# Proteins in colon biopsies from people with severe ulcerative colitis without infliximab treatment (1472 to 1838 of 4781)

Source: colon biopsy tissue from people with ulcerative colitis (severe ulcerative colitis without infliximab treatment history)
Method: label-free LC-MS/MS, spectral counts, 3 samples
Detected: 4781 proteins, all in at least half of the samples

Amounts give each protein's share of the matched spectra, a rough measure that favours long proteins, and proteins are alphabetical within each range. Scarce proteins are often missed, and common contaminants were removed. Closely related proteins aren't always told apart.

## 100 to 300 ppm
ACADS
ACOX1
ADAR
ADI1
AGA
AIF1
AK4
ALCAM
ALOX15
AMPD2
ANKRD17
AP1M1
AP3M1
APOA2
APP
ARAP1
ARHGAP17
ARL6IP5
ASPSCR1
ATP1B1
ATP5PB
ATP6V1C1
ATP6V1H
BACC1
BAG2
BAIAP2L1
BANF1
BCAT2
BCKDHA
BLVRA
BPGM
BZW1
C1QBP
C6
CARHSP1
CAVIN1
CAVIN2
CBR3
CCDC22
CD248
CD44
CD93
CDA
CDC37
CELA3A
CHCHD3
CHERP
CHMP4B
CKAP5
CLIC2
CNOT1
COPS6
COX4I1
COX5B
CPNE1
CRELD2
CSTF2T
CTBS
CTPS1
CTSH
CUL2
CUL3
DAG1
DAZAP1
DBN1
DCTN4
DCTPP1
DDAH2
DDX6
DHX15
DNAJC8
DPT
ECHDC1
EDC4
EDF1
EFTUD2
EIF1
EIF2AK2
EIF5B
EIPR1
ELMO1
ELOC
ENSA
EPN1
F9
FAHD1
FAHD2A
FAM114A1
FBL
FBN2
FBP1
FCGR3B
FGL2
FGR
FHL1
FHL3
GBP2
GCG
GET3
GFM1
GLA
GLIPR2
GMFG
GMPR2
GNA13
GNB2
GNPDA1
GOPC
GORASP2
GPD1L
GPD2
GRK2
GRPEL1
GTF2B
HDHD3
HDHD5
HINT2
HLA-C
HMOX1
HNRNPAB
HNRNPDL
HS1BP3
HSD17B11
HSDL2
HSPA13
HTATIP2
IARS2
IDH3G
IGFBP2
IGHG3
IGHV4-34
IGHV6-1
IGLC2
IKBKG
IPO7
IST1
ITGB3
ITIH3
ITSN1
ITSN2
JAK1
KBTBD11
KPNA3
LAMP1
LAMP2
LARP1
LETM1
LGMN
LIN7C
LNPEP
LPCAT2
LRCH4
LRPAP1
LRRFIP2
LSS
LZIC
MACROH2A1
MAN2A1
MAP1B
MAP1S
MAVS
MEMO1
MESD
MMRN2
MPRIP
MRPL11
MRPL39
MRPS22
MRPS23
MRPS34
MSRA
MST1
MUC4
MUC5AC
MVD
MYDGF
MYG1
MYO6
NAGA
NAXE
NCSTN
NDUFA2
NDUFA9
NIBAN1
NLRC4
NME1
NNMT
NNT
NRDC
NTPCR
NUDT9
NUFIP2
NUP62
NUTF2
OAT
OLFML3
ORM2
OXSR1
P4HA2
PACS1
PAK1
PARVA
PAXX
PBLD
PCBD1
PCNA
PDLIM3
PDXK
PFDN2
PFDN6
PGP
PIH1D1
PIN1
PIR
PITHD1
PLAA
PLCB3
PLEK
PLEKHA6
PLVAP
PMPCA
PNKP
PNPO
POGLUT3
PPCS
PPP1R2
PPP1R8
PPP2R2A
PPP5C
PRCP
PRG3
PRKACA
PRKAR2B
PRKD2
PRKRA
PRPF8
PRRC1
PSMB2
PSMD12
PSMD14
PTGES3
PTGR1
PTPN11
PTPN23
PTPRE
PURB
PZP
QDPR
RAB3D
RAB3GAP2
RAB6A
RAB8A
RABEP1
RABEP2
RABGGTA
RAC2
RAI14
RALB
RANBP1
RAP1B
RBM39
RBPMS
RCC1
REG1A
REG4
RETN
RHOG
RIGI
RNASET2
RP2
RPL24
RPL27
RPL30
RPL38
RPL8
RPS13
RPS18
RPS5
RPS6KA3
RPS7
SART3
SCFD1
SCRIB
SCRN2
SDCBP
SDSL
SEC22B
SELP
SEPTIN1
SEPTIN2
SEPTIN8
SERPINA7
SERPINB10
SF3A2
SGSH
SH3BGRL3
SHMT1
SKAP2
SLC44A2
SMARCE1
SNAP29
SNTB2
SNU13
SOD3
SORBS2
SPARCL1
SPCS2
SPON1
SRP54
SRP68
SRP9
SRSF11
SRSF7
ST3GAL4
STOML2
STRN3
STT3A
STUB1
STX12
STXBP3
SUCLG1
SWAP70
SYAP1
SYPL1
TACC2
TANGO2
TAPBP
TATDN1
TBC1D13
TBCB
TFG
TGFB1I1
THEMIS2
TLN2
TMED7
TMED9
TMEM30A
TMF1
TMSB10
TOMM70
TPP1
TPPP3
TSC22D4
TTR
TUBB3
TWF1
UAP1L1
UBA7
UBE2I
UBE2O
UBFD1
UFD1
UFL1
UMPS
UNC119B
UROD
USP10
VIP
VPS4A
VTA1
WASH2P
WDR44
WNK1
XPO7
YKT6
ZG16
ZPR1